## Rattus norvegicus Fcgr3a Low affinity immunoglobulin gamma Fc region receptor III-A [Q6XPU4]

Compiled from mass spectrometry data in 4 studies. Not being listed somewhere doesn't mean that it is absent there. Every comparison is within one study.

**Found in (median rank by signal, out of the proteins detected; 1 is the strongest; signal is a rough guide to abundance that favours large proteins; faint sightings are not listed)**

NR8383 cells [no. 1800 of 6000 (1 study)]
biotube graft [no. 1100 of 1600 (1 study)]
kidney [no. 4600 of 7600 (2 studies, 4200 to 5000)]

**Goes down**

iE-DAP (24 h) vs untreated — rat alveolar macrophage NR8383 cells — 1.7-fold (n=4)